**Glycine max UDP-glucuronate decarboxylase (LOC100783463)**

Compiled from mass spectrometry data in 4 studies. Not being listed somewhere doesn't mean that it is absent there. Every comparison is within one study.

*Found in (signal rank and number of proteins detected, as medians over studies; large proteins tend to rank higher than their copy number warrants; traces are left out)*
• root [rank 500 of 5500 (1 study)]
• radicle [rank 480 of 3100 (1 study)]
• leaf [rank 1400 of 4500 (2 studies, 1200 to 1600)]